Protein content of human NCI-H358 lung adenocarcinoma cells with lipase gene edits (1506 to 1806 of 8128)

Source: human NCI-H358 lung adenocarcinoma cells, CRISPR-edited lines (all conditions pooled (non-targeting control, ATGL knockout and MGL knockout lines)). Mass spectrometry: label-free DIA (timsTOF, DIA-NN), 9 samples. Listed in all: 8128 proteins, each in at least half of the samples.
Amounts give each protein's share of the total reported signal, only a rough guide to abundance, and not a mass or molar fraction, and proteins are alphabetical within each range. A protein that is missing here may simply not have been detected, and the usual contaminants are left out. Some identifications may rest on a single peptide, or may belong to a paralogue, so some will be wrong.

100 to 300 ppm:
- AARSD1
- ABCD3
- ABCF2
- ABT1
- ACACA
- ACYP1
- AGPS
- ARFGAP2
- ATOX1
- BAG2
- BAK1
- BCCIP
- BIN1
- BPNT1
- CBFB
- CCNB1
- CCNK
- CD47
- CD9
- CDH3
- CDK2
- CFDP1
- CHCHD2
- CHCHD3
- CIRBP
- CLPX
- CNN3
- COX7C
- CPD
- CPSF1
- CRAT
- DCK
- DDI2
- DDX19A
- DDX56
- DECR1
- DHCR7
- DHRS7
- DHX16
- DIABLO
- DNAJA3
- DNM1L
- DNMT1
- DPP3
- DSC2
- DSP
- EEF1E1
- EIF2A
- EIF2B1
- ELAC2
- EMD
- ENDOG
- ENO3
- ERLIN2
- EVPL
- EXOSC5
- EXOSC7
- EXOSC8
- FAHD1
- FAHD2A
- FAM120A
- FERMT2
- FTO
- FTSJ3
- FUCA1
- GALM
- GCSH
- GLRX5
- GLS
- GMDS
- GNL1
- GNPDA1
- GNPNAT1
- GOLM1
- GRAMD1C
- GSDMD
- GTPBP4
- H2AC4/H2AC25/H2AC6
- HGS
- HIBCH
- HSD17B4
- HSPBP1
- HTT
- IK
- IMPA2
- IRF2BP2
- ITCH
- KDM1A
- KMT2C
- KPNA3
- KPNA4
- LAMA3
- LAMP1
- LANCL1
- LBR
- LNPEP
- MAPK15
- ME2
- METAP1D
- MRPL13
- MRPL37
- MRPL46
- MRPL9
- MRPS2
- MRPS28
- MTAP
- MYL1/MYL3
- MYO1E
- MYO6
- NAA50
- NAPG
- NDUFA13
- NOMO1
- NT5DC1
- NTMT1
- NUBP1
- NUFIP2
- NUP153
- NUP160
- OGFR
- OSBP
- OSGEP
- P4HA1
- PAPOLA
- PCBD1
- PCMT1
- PHF5A
- PLOD3
- PLPBP
- PLPP3
- PLS1
- POLR1C
- POP1
- PPP2R5D
- PPP4C
- PRKACB
- PSMB4
- PSMD13
- PSMD14
- PSMD4
- PSPH
- PTBP3
- PTCD3
- PTGES2
- PTK2
- PTPN1
- PUM1
- QDPR
- QNG1
- QTRT1
- RAB11FIP1
- RAB13
- RAB18
- RAB1A
- RAB27A
- RAB34
- RAB35
- RAC3
- RAP2B
- RCL1
- RCN2
- REXO2
- RFC1
- RFT1
- RIDA
- RO60
- ROCK2
- RPL37A
- RSU1
- RTN3
- SART1
- SCAF4
- SDCBP
- SEC24D
- SELENBP1
- SEPHS1
- SGTA
- SLC27A4
- SLC35B2
- SLC4A1AP
- SMARCAL1
- SMC2
- SMC4
- SMCHD1
- SON
- SP100
- SRPRB
- SRSF5
- SSR3
- ST14
- STAG3
- STK24
- STK39
- STOM
- STUB1
- SUCLG2
- SYAP1
- TBCB
- TMSB10
- TPR
- TRIM25
- TSTD1
- TWF2
- U2SURP
- UACA
- UBA3
- UBE2O
- UBE4A
- UQCRC1
- UQCRFS1
- VAPB
- VKORC1
- VPS29
- VRK1
- VTA1
- WDR18
- WDR36
- YARS2
- YTHDF2
- ZBTB10

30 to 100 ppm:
- ADAM9
- ALDH1B1
- ALDH7A1
- ANAPC1
- BTAF1
- CAPZA2
- CARHSP1
- COX20
- CYB5A
- DFFA
- DHX36
- DPY30
- EIF1
- ESYT2
- GCC2
- GEMIN5
- GIGYF2
- GIPC1
- GTF3C1
- HMGCS1
- ILKAP
- IMPA1
- IVNS1ABP
- LRRFIP1
- LYAR
- MAP2K1
- METAP2
- MRPL11
- MRPL41
- MRPL50
- NDUFV1
- NELFA
- NIT1
- NOC4L
- NOP16
- NPTN
- NSA2
- NUCB1
- NUCKS1
- NUDCD1
- NUP50
- NUP88
- PAFAH1B1
- PAPSS1
- PCYOX1
- PDCD11
- PEPD
- PHC2
- PIGS
- PLGRKT
- PMPCB
- POLR2B
- PRPF38A
- PSMB8
- RAB21
- RAB22A
- RACGAP1
- RBM25
- RHEB
- RMDN1
- RPS27L
- RRP12
- RRP15
- SARS2
- SCAMP1
- SEC61A1
- SF3B4
- SIPA1L3
- SLC25A12
- SNX5
- SNX6
- STXBP3
- SUPT6H
- TIMM23
- TMEM167A
- TOMM6
- TSNAX
- UBE2S
- VKORC1L1
- WIPF2
- ZNF638